Protein content of rat hippocampal synaptoneurosomes (1 to 222 of 3781)

Synaptoneurosomes were prepared from the hippocampi of one-month-old Wistar rats. These are sealed fragments containing both the presynaptic terminal and the attached postsynaptic spine, made by homogenizing tissue and passing it through a series of filters before low-speed centrifugation. This list covers the total protein taken before palmitoylated proteins were enriched, pooled across three conditions: kept on ice, incubated at 37 °C, or given a glycine and high-potassium stimulus meant to mimic long-term potentiation.

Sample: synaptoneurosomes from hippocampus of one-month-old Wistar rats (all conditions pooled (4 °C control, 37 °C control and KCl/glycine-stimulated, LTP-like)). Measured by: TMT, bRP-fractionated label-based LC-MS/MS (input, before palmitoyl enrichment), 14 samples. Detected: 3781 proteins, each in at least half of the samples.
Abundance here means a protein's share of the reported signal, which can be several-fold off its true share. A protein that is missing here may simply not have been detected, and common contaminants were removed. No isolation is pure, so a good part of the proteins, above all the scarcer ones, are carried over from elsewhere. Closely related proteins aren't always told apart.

- Sptan1 Spectrin alpha chain, non-erythrocytic 1 [P16086] | 1.1%, usual location: cytoplasm and cytoskeleton
- Atp1a3 Sodium/potassium-transporting ATPase subunit alpha-3 [P06687] | 0.91%, usual location: cell membrane
- Sptbn1 Spectrin beta chain [G3V6S0] | 0.8%
- Actb Actin, cytoplasmic 1 [P60711] | 0.66%, usual location: cytoplasm and cytoskeleton
- Hspa8 Heat shock cognate 71 kDa protein [P63018] | 0.62%, usual location: cytoplasm and melanosome
- Tubb4b Tubulin beta-4B chain [Q6P9T8] | 0.61%, usual location: cytoplasm and cytoskeleton
- Cltc Clathrin heavy chain 1 [P11442] | 0.58%, usual location: cytoplasmic vesicle membrane and membrane
- Tuba1a/Tuba3a Tubulin alpha-1A chain [P68370] | 0.53%, usual location: cytoplasm and cytoskeleton
- Dpysl2 Dihydropyrimidinase-related protein 2 [P47942] | 0.53%, usual location: cytoplasm and cytosol
- Dync1h1 Cytoplasmic dynein 1 heavy chain 1 [P38650] | 0.51%, usual location: cytoplasm and cytoskeleton
- Atp5f1b ATP synthase F(1) complex catalytic subunit beta, mitochondrial [P10719] | 0.49%, usual location: mitochondrion
- Dnm1 Dynamin-1 [P21575] | 0.46%, usual location: cytoplasmic vesicle and clathrin-coated vesicle
- Atp5f1a ATP synthase F(1) complex subunit alpha, mitochondrial [P15999] | 0.46%, usual location: mitochondrion and cell membrane
- Stxbp1 Syntaxin-binding protein 1 [P61765] | 0.44%, usual location: cytoplasm and cytosol
- Gapdh Glyceraldehyde-3-phosphate dehydrogenase [P04797] | 0.42%, usual location: cytoplasm and cytosol
- Atp6v1a V-type proton ATPase catalytic subunit A [D4A133] | 0.41%
- Ank2 Ankyrin 2 [A0A0G2K6R9] | 0.4%
- Atp1b1 Sodium/potassium-transporting ATPase subunit beta-1 [P07340] | 0.39%, usual location: cell membrane and apical cell membrane
- Pkm Pyruvate kinase PKM [P11980] | 0.39%, usual location: cytoplasm and nucleus
- Atp2b1 Plasma membrane calcium-transporting ATPase 1 [P11505] | 0.38%, usual location: cell membrane and basolateral cell membrane
- Nsf Vesicle-fusing ATPase [Q9QUL6] | 0.36%, usual location: cytoplasm
- Ncam1 Neural cell adhesion molecule 1 [A0A0G2K0M8] | 0.36%
- Aco2 Aconitate hydratase, mitochondrial [Q9ER34] | 0.36%, usual location: mitochondrion
- Glud1 Glutamate dehydrogenase 1, mitochondrial [P10860] | 0.35%, usual location: mitochondrion and endoplasmic reticulum
- Vdac1 Non-selective voltage-gated ion channel VDAC1 [Q9Z2L0] | 0.34%, usual location: mitochondrion and cell membrane
- Cnp 2',3'-cyclic-nucleotide 3'-phosphodiesterase [P13233] | 0.34%, usual location: membrane and melanosome
- Ckb Creatine kinase B-type [P07335] | 0.32%, usual location: cytoplasm and cytosol
- Aldoa Fructose-bisphosphate aldolase A [P05065] | 0.31%, usual location: cytoplasm and myofibril
- Eno1 Alpha-enolase [P04764] | 0.31%, usual location: cytoplasm and cell membrane
- Crmp1 Dihydropyrimidinase-related protein 1 [Q62950] | 0.31%, usual location: cytoplasm and cytoskeleton
- Hspd1 60 kDa heat shock protein, mitochondrial [P63039] | 0.31%, usual location: mitochondrion
- Syt1 Synaptotagmin-1 [P21707] | 0.31%, usual location: cytoplasmic vesicle and secretory vesicle membrane
- Cntn1 Contactin-1 [Q63198] | 0.31%, usual location: cell membrane
- Ywhae 14-3-3 protein epsilon [P62260] | 0.3%, usual location: nucleus and cytoplasm
- Pgk1 Phosphoglycerate kinase 1 [P16617] | 0.3%, usual location: cytoplasm and cytosol
- Map1b Microtubule-associated protein 1B [P15205] | 0.3%, usual location: cytoplasm and cytoskeleton
- Ywhaz 14-3-3 protein zeta/delta [P63102] | 0.3%, usual location: cytoplasm and melanosome
- Hsp90ab1 Heat shock protein HSP 90-beta [P34058] | 0.3%, usual location: cytoplasm and melanosome
- Atp1a2 Sodium/potassium-transporting ATPase subunit alpha-2 [P06686] | 0.29%, usual location: membrane and cell membrane
- Gdi1 Rab GDP dissociation inhibitor alpha [P50398] | 0.28%, usual location: cytoplasm and Golgi
- Dpysl3 Dihydropyrimidinase-related protein 3 [Q62952] | 0.27%, usual location: cytoplasm and cell projection
- Gpi Glucose-6-phosphate isomerase [Q6P6V0] | 0.26%, usual location: cytoplasm and secreted
- Syn1 Synapsin-1 [P09951] | 0.26%, usual location: synapse and Golgi
- Septin7 Septin-7 [Q9WVC0] | 0.25%, usual location: cytoplasm and chromosome
- Hspa5 Endoplasmic reticulum chaperone BiP [P06761] | 0.25%, usual location: endoplasmic reticulum and melanosome
- Atp6v1b2 V-type proton ATPase subunit B, brain isoform [P62815] | 0.25%, usual location: apical cell membrane and melanosome
- Hk1 Hexokinase-1 [P05708] | 0.25%, usual location: mitochondrion and cytoplasm
- Mbp Myelin basic protein [P02688] | 0.23%, usual location: myelin membrane
- Gnao1 Guanine nucleotide-binding protein G(o) subunit alpha [P59215] | 0.22%, usual location: cell membrane and membrane
- Uba1 Ubiquitin-like modifier-activating enzyme 1 [Q5U300] | 0.22%, usual location: cytoplasm and mitochondrion
- Sptbn2 Spectrin beta chain, non-erythrocytic 2 [Q9QWN8] | 0.22%, usual location: cytoplasm and cytoskeleton
- Atp1a1 Sodium/potassium-transporting ATPase subunit alpha-1 [P06685] | 0.22%, usual location: cell membrane and basolateral cell membrane
- Map1a Microtubule-associated protein 1A [P34926] | 0.21%, usual location: cytoplasm and cytoskeleton
- Ndufs1 NADH-ubiquinone oxidoreductase 75 kDa subunit, mitochondrial [Q66HF1] | 0.21%, usual location: mitochondrion
- Slc1a2 Excitatory amino acid transporter 2 [P31596] | 0.21%, usual location: cell membrane
- Snap25 Synaptosomal-associated protein 25 [P60881] | 0.21%, usual location: cytoplasm and perinuclear region
- Pacsin1 Protein kinase C and casein kinase substrate in neurons protein 1 [Q9Z0W5] | 0.21%, usual location: cytoplasm and cell projection
- Map2 Microtubule-associated protein 2 [P15146] | 0.2%, usual location: cytoplasm and cytoskeleton
- Mdh2 Malate dehydrogenase, mitochondrial [P04636] | 0.2%, usual location: mitochondrion
- Bsn Protein bassoon [O88778] | 0.2%, usual location: cytoplasm and presynaptic active zone
- Fasn Fatty acid synthase [P12785] | 0.2%, usual location: cytoplasm and melanosome
- Slc25a5 ADP/ATP translocase 2 [Q09073] | 0.2%, usual location: mitochondrion and membrane
- Pygb Alpha-1,4 glucan phosphorylase [G3V6Y6] | 0.19%
- Atp2a2 Sarcoplasmic/endoplasmic reticulum calcium ATPase 2 [P11507] | 0.19%, usual location: endoplasmic reticulum and sarcoplasmic reticulum membrane
- Tubb2b Tubulin beta-2B chain [Q3KRE8] | 0.19%, usual location: cytoplasm and cytoskeleton
- Rtn4 Reticulon-4 [Q9JK11] | 0.19%, usual location: endoplasmic reticulum and cell membrane
- Ywhag 14-3-3 protein gamma [P61983] | 0.19%, usual location: cytoplasm and cytosol
- Oxct1 Succinyl-CoA:3-ketoacid coenzyme A transferase 1, mitochondrial [B2GV06] | 0.19%, usual location: mitochondrion
- Pclo Protein piccolo [Q9JKS6] | 0.19%, usual location: presynaptic active zone
- Acat1 Acetyl-CoA acetyltransferase, mitochondrial [P17764] | 0.19%, usual location: mitochondrion
- Got2 Aspartate aminotransferase, mitochondrial [P00507] | 0.19%, usual location: mitochondrion and cell membrane
- Pdia3 Protein disulfide-isomerase A3 [P11598] | 0.18%, usual location: endoplasmic reticulum and melanosome
- Ywhah 14-3-3 protein eta [P68511] | 0.18%, usual location: cytoplasm
- Ap2b1 AP-2 complex subunit beta [P62944] | 0.18%, usual location: cell membrane and membrane
- Napb Beta-soluble NSF attachment protein [P85969] | 0.18%, usual location: membrane
- Hsp90b1 Endoplasmin [Q66HD0] | 0.18%, usual location: endoplasmic reticulum and sarcoplasmic reticulum lumen
- Ppia Peptidyl-prolyl cis-trans isomerase A [P10111] | 0.18%, usual location: cytoplasm and secreted
- Gria2 Glutamate receptor [F1LNE4] | 0.18%
- Dmxl2 Dmx-like 2 [F1M3W5] | 0.18%
- P4hb Protein disulfide-isomerase [P04785] | 0.18%, usual location: endoplasmic reticulum and melanosome
- Mdh1 Malate dehydrogenase, cytoplasmic [O88989] | 0.17%, usual location: cytoplasm and cytosol
- Atp6v0a1 V-type proton ATPase 116 kDa subunit a 1 [P25286] | 0.17%, usual location: cytoplasmic vesicle and clathrin-coated vesicle membrane
- Sh3gl2 Endophilin-A1 [O35179] | 0.17%, usual location: cytoplasm and membrane
- Hspa9 Stress-70 protein, mitochondrial [P48721] | 0.17%, usual location: mitochondrion and nucleus
- Tkt Transketolase [G3V826] | 0.17%
- Dpysl5 Dihydropyrimidinase-related protein 5 [Q9JHU0] | 0.17%, usual location: cytoplasm
- Acta1/Actc1/Acta2/… Actin, alpha skeletal muscle [P68136] | 0.17%, usual location: cytoplasm and cytoskeleton
- Wdr1 WD repeat-containing protein 1 [Q5RKI0] | 0.17%, usual location: cytoplasm and cytoskeleton
- Hspa4 Heat shock 70 kDa protein 4 [O88600] | 0.16%, usual location: cytoplasm
- Plec Plectin [P30427] | 0.16%, usual location: cytoplasm and cytoskeleton
- Nptn Neuroplastin [P97546] | 0.16%, usual location: cell membrane and postsynaptic density
- Aldoc Fructose-bisphosphate aldolase C [P09117] | 0.16%
- Myh10 Myosin-10 [Q9JLT0] | 0.16%, usual location: cell projection and lamellipodium
- Rab3a Ras-related protein Rab-3A [P63012] | 0.16%, usual location: cytoplasm and cytosol
- Stx1b Syntaxin-1B [P61265] | 0.16%, usual location: membrane
- Camk2b Calcium/calmodulin-dependent protein kinase type II subunit beta [P08413] | 0.16%, usual location: sarcoplasmic reticulum membrane and synapse
- Epb41l3 Erythrocyte membrane protein band 4.1-like 3 [A0A0G2K1Q9] | 0.16%
- Hsp90aa1 Heat shock protein HSP 90-alpha [P82995] | 0.16%, usual location: nucleus and cytoplasm
- Calr Calreticulin [P18418] | 0.16%, usual location: endoplasmic reticulum and cytoplasm
- Gls Glutaminase kidney isoform, mitochondrial [P13264] | 0.15%, usual location: mitochondrion and cytoplasm
- Dpp6 A-type potassium channel modulatory protein DPP6 [P46101] | 0.15%, usual location: cell membrane
- Mapt Microtubule-associated protein [D3ZKD9] | 0.15%
- Gfap Glial fibrillary acidic protein [P47819] | 0.15%, usual location: cytoplasm
- Ppp3ca Protein phosphatase 3 catalytic subunit alpha [P63329] | 0.15%, usual location: cytoplasm and cell membrane
- Myo5a Unconventional myosin-Va [A0A0G2K9X3] | 0.15%
- Uchl1 Ubiquitin carboxyl-terminal hydrolase isozyme L1 [Q00981] | 0.15%, usual location: cytoplasm and endoplasmic reticulum
- Dld Dihydrolipoyl dehydrogenase, mitochondrial [Q6P6R2] | 0.15%, usual location: mitochondrion and nucleus
- Camkv CaM kinase-like vesicle-associated protein [Q63092] | 0.15%, usual location: cell membrane and cytoplasmic vesicle membrane
- Alcam CD166 antigen [O35112] | 0.15%, usual location: cell membrane and cell projection
- Vcp Transitional endoplasmic reticulum ATPase [P46462] | 0.15%, usual location: cytoplasm and cytosol
- Ldha L-lactate dehydrogenase A chain [P04642] | 0.15%, usual location: cytoplasm
- Got1 Aspartate aminotransferase, cytoplasmic [P13221] | 0.15%, usual location: cytoplasm
- Cadm2 Cell adhesion molecule 2 [Q1WIM2] | 0.15%, usual location: cell membrane and synapse
- Hsph1 Heat shock protein 105 kDa [Q66HA8] | 0.15%, usual location: cytoplasm
- Ap2a1 AP-2 complex subunit alpha [D3ZUY8] | 0.15%
- Syn2 Synapsin-2 [Q63537] | 0.15%, usual location: synapse
- Lrp1 Prolow-density lipoprotein receptor-related protein 1 [G3V928] | 0.15%, usual location: cell membrane and membrane
- Atp2b3 Plasma membrane calcium-transporting ATPase 3 [Q64568] | 0.14%, usual location: cell membrane and presynaptic cell membrane
- Pgam1 Phosphoglycerate mutase 1 [P25113] | 0.14%
- Ldhb L-lactate dehydrogenase B chain [P42123] | 0.14%, usual location: cytoplasm and mitochondrion
- Synj1 Synaptojanin-1 [Q62910] | 0.14%, usual location: membrane and cytoplasm
- Slc25a3 Solute carrier family 25 member 3 [P16036] | 0.14%, usual location: mitochondrion
- Bin1 Myc box-dependent-interacting protein 1 [O08839] | 0.14%, usual location: nucleus and cytoplasm
- Septin11 Septin-11 [B3GNI6] | 0.14%, usual location: cytoplasm and cytoskeleton
- Hba1 Hemoglobin subunit alpha-1/2 [P01946] | 0.14%
- Camk2a Calcium/calmodulin-dependent protein kinase type II subunit alpha [P11275] | 0.14%, usual location: synapse and postsynaptic density
- Stip1 Stress-induced-phosphoprotein 1 [O35814] | 0.14%, usual location: cytoplasm and nucleus
- Gda Guanine deaminase [Q9WTT6] | 0.14%
- Cpne6 Copine-6 [D4ACG7] | 0.14%
- Plcb1 1-phosphatidylinositol 4,5-bisphosphate phosphodiesterase beta-1 [P10687] | 0.14%, usual location: nucleus and cytoplasm
- Atp2b2 Plasma membrane calcium-transporting ATPase 2 [P11506] | 0.14%, usual location: cell membrane and synapse
- Cox4i1 Cytochrome c oxidase subunit 4 isoform 1, mitochondrial [P10888] | 0.14%, usual location: mitochondrion
- Tubb3 Tubulin beta-3 chain [Q4QRB4] | 0.14%, usual location: cytoplasm and cytoskeleton
- Actn4 Alpha-actinin-4 [Q9QXQ0] | 0.14%, usual location: nucleus and cytoplasm
- Ap3b2 AP-3 complex subunit beta [D4AE00] | 0.14%
- Canx Calnexin [P35565] | 0.14%, usual location: endoplasmic reticulum and mitochondrion
- Atp5pd ATP synthase peripheral stalk subunit d, mitochondrial [P31399] | 0.13%, usual location: mitochondrion
- Add1 Alpha-adducin [Q63028] | 0.13%, usual location: cytoplasm and cytoskeleton
- Nfasc Neurofascin [D3ZNW5] | 0.13%
- Glul Glutamine synthetase [P09606] | 0.13%, usual location: cytoplasm and cytosol
- Cfl1 Cofilin-1 [P45592] | 0.13%, usual location: nucleus and cytoplasm
- Pebp1 Phosphatidylethanolamine-binding protein 1 [P31044] | 0.13%, usual location: cytoplasm and membrane
- Pfkp ATP-dependent 6-phosphofructokinase, platelet type [P47860] | 0.13%, usual location: cytoplasm
- Srcin1 SRC kinase signaling inhibitor 1 [Q9QXY2] | 0.13%, usual location: cytoplasm and cytoskeleton
- Vdac3 Non-selective voltage-gated ion channel VDAC3 [Q9R1Z0] | 0.13%, usual location: mitochondrion and membrane
- Ap2m1 AP-2 complex subunit mu [P84092] | 0.13%, usual location: cell membrane and membrane
- Slc25a4 ADP/ATP translocase 1 [Q05962] | 0.13%, usual location: mitochondrion and membrane
- Eno2 Gamma-enolase [P07323] | 0.13%, usual location: cytoplasm and cell membrane
- Lmnb1 Lamin-B1 [P70615] | 0.13%, usual location: nucleus
- Slc8a2 Sodium/calcium exchanger 2 [P48768] | 0.12%, usual location: cell membrane and basolateral cell membrane
- Opa1 Dynamin-like GTPase OPA1, mitochondrial [Q2TA68] | 0.12%, usual location: mitochondrion
- Map6 Microtubule-associated protein 6 [Q63560] | 0.12%, usual location: cytoplasm and cytoskeleton
- Dnm1l Dynamin-1-like protein [O35303] | 0.12%, usual location: cytoplasm and cytosol
- Gnb1 Guanine nucleotide-binding protein G(I)/G(S)/G(T) subunit beta-1 [P54311] | 0.12%
- Tln2 Talin 2 [D3ZA84] | 0.12%
- Atp1b2 Sodium/potassium-transporting ATPase subunit beta-2 [P13638] | 0.12%, usual location: cell membrane
- Abat 4-aminobutyrate aminotransferase, mitochondrial [P50554] | 0.12%, usual location: mitochondrion
- Cs Citrate synthase, mitochondrial [Q8VHF5] | 0.12%, usual location: mitochondrion
- Plp1 Myelin proteolipid protein [P60203] | 0.12%, usual location: cell membrane and myelin membrane
- Prkcg Protein kinase C gamma type [P63319] | 0.12%, usual location: cytoplasm and perinuclear region
- Ndufv1 NADH dehydrogenase [ubiquinone] flavoprotein 1, mitochondrial [Q5XIH3] | 0.12%
- Dpysl4 Dihydropyrimidinase-related protein 4 [Q62951] | 0.12%, usual location: cytoplasm
- Dctn1 Dynactin subunit 1 [P28023] | 0.12%, usual location: cytoplasm and cytoskeleton
- Ogdh 2-oxoglutarate dehydrogenase complex component E1 [Q5XI78] | 0.12%, usual location: mitochondrion and nucleus
- Baiap2 BAR/IMD domain-containing adapter protein 2 [Q6GMN2] | 0.12%, usual location: cytoplasm and membrane
- Oxr1 Oxidation resistance protein 1 [Q4V8B0] | 0.12%, usual location: mitochondrion
- Letm1 Mitochondrial proton/calcium exchanger protein [Q5XIN6] | 0.12%, usual location: mitochondrion
- Uqcrc2 Cytochrome b-c1 complex subunit 2, mitochondrial [P32551] | 0.12%, usual location: mitochondrion
- Immt MICOS complex subunit Mic60 [Q3KR86] | 0.12%, usual location: mitochondrion
- Hadha Trifunctional enzyme subunit alpha, mitochondrial [Q64428] | 0.12%, usual location: mitochondrion
- Cacna2d1 Voltage-dependent calcium channel subunit alpha-2/delta-1 [P54290] | 0.12%, usual location: membrane and cell membrane
- Gnai2 Guanine nucleotide-binding protein G(i) subunit alpha-2 [P04897] | 0.12%, usual location: cytoplasm and cell membrane
- Arhgdia Rho GDP-dissociation inhibitor 1 [Q5XI73] | 0.12%, usual location: cytoplasm
- Cadps Calcium-dependent secretion activator 1 [Q62717] | 0.12%, usual location: synapse and cytoplasmic vesicle
- Macf1 Actin cross-linking family 7 [A0A0G2JWA8] | 0.12%
- Actr3 Actin-related protein 3 [Q4V7C7] | 0.12%, usual location: cytoplasm and cytoskeleton
- Cadm3 Cell adhesion molecule 3 [Q1WIM3] | 0.12%, usual location: cell membrane and cell junction
- Snap91 Synaptosome associated protein 91 [A0A0G2K0B6] | 0.12%
- Npepps Aminopeptidase [F1M9V7] | 0.12%
- Fh Fumarate hydratase, mitochondrial [P14408] | 0.12%, usual location: mitochondrion and cytoplasm
- Ckmt1 Creatine kinase U-type, mitochondrial [P25809] | 0.12%, usual location: mitochondrion
- Aldh5a1 Succinate-semialdehyde dehydrogenase, mitochondrial [P51650] | 0.12%, usual location: mitochondrion
- Nrcam Neuronal cell adhesion molecule [P97686] | 0.12%, usual location: cell membrane and cell projection
- Atp6v1e1 V-type proton ATPase subunit E 1 [Q6PCU2] | 0.12%, usual location: apical cell membrane and cytoplasmic vesicle
- Ap2a2 AP-2 complex subunit alpha-2 [P18484] | 0.12%, usual location: cell membrane and membrane
- Pdha1l1 Pyruvate dehydrogenase E1 component subunit alpha [D4A5G8] | 0.11%
- Hspa12a Heat shock 70 kDa protein 12A [D3ZC55] | 0.11%
- Napg Gamma-soluble NSF attachment protein [A0A0G2K350] | 0.11%
- Slc12a5 Solute carrier family 12 member 5 [Q63633] | 0.11%, usual location: cell membrane and cell projection
- Tpi1 Triosephosphate isomerase [P48500] | 0.11%, usual location: cytoplasm
- Plxna4 Plexin-A4 [D3ZES7] | 0.11%
- Nckap1 Nck-associated protein 1 [P55161] | 0.11%, usual location: cell membrane and cell projection
- Usp5 Ubiquitin carboxyl-terminal hydrolase [D3ZVQ0] | 0.11%
- Acly ATP-citrate synthase [P16638] | 0.11%, usual location: cytoplasm and cytosol
- Idh3B Isocitrate dehydrogenase [NAD] subunit beta, mitochondrial [Q68FX0] | 0.11%, usual location: mitochondrion
- Uqcrc1 Cytochrome b-c1 complex subunit 1, mitochondrial [Q68FY0] | 0.11%, usual location: mitochondrion
- Eef2 Elongation factor 2 [P05197] | 0.11%, usual location: cytoplasm and nucleus
- Sirt2 NAD-dependent protein deacetylase sirtuin-2 [Q5RJQ4] | 0.11%, usual location: nucleus and cytoplasm
- Cap1 Adenylyl cyclase-associated protein 1 [Q08163] | 0.11%, usual location: cell membrane
- Sucla2 Succinyl-CoA ligase subunit beta [F1LM47] | 0.11%
- Rtn3 Reticulon-3 [Q6RJR6] | 0.11%, usual location: endoplasmic reticulum and Golgi
- Epb41l1 Band 4.1-like protein 1 [Q9WTP0] | 0.11%, usual location: cytoplasm and cytoskeleton
- Pgm1 Phosphoglucomutase-1 [P38652] | 0.11%, usual location: cytoplasm
- Dclk1 Doublecortin-like kinase 1 [A0A1W2Q6Q2] | 0.11%
- Pfkm ATP-dependent 6-phosphofructokinase, muscle type [P47858] | 0.11%, usual location: cytoplasm
- Atp5f1c ATP synthase F(1) complex subunit gamma, mitochondrial [P35435] | 0.11%, usual location: mitochondrion
- Rph3a Rabphilin-3A [P47709] | 0.11%, usual location: cytoplasmic vesicle and secretory vesicle
- Vdac2 Non-selective voltage-gated ion channel VDAC2 [P81155] | 0.11%, usual location: mitochondrion and membrane
- Cand1 Cullin-associated NEDD8-dissociated protein 1 [P97536] | 0.11%, usual location: cytoplasm and nucleus
- Hnrnpa3 Heterogeneous nuclear ribonucleoprotein A3 [Q6URK4] | 0.11%, usual location: nucleus
- Ptprs Receptor-type tyrosine-protein phosphatase S [Q64605] | 0.11%, usual location: cell membrane and cell projection
- Kif5c Kinesin heavy chain isoform 5C [P56536] | 0.1%, usual location: cytoplasm and cytoskeleton
- Lrpprc Leucine-rich PPR motif-containing protein, mitochondrial [F1LM33] | 0.1%
- Pc Pyruvate carboxylase, mitochondrial [P52873] | 0.1%, usual location: mitochondrion
- Nme1 Nucleoside diphosphate kinase A [Q05982] | 0.1%, usual location: cytoplasm and nucleus
- Fscn1 Fascin [P85845] | 0.1%, usual location: cytoplasm and cytosol
- LOC685596 Cytochrome b-c1 complex subunit 7 [B2RYS2] | 0.1%
- Lsamp Limbic system-associated membrane protein [Q62813] | 0.1%, usual location: cell membrane
- Tpm3 Tropomyosin alpha-3 chain [Q63610] | 0.1%, usual location: cytoplasm and cytoskeleton
- Sgip1 SH3-containing GRB2-like protein 3-interacting protein 1 [P0DJJ3] | 0.1%, usual location: membrane and clathrin-coated pit
- Cct2 T-complex protein 1 subunit beta [Q5XIM9] | 0.1%, usual location: cytoplasm
- Tnr Tenascin-R [Q05546] | 0.1%, usual location: secreted and extracellular space

Cytoskeletal spectrins, the neuronal sodium/potassium pump subunit alpha-3, and synaptic vesicle machinery such as dynamin-1, Munc18-1 (Stxbp1), NSF, synaptotagmin-1 and synapsin-1 rank near the top, which fits a synaptic preparation. Mitochondrial ATP synthase subunits are also prominent, reflecting the mitochondria enclosed in nerve terminals, as are glycolytic enzymes. Myelin proteins (CNP, myelin basic protein) and haemoglobin beta show that the crude fraction carries some myelin and blood from the dissected tissue.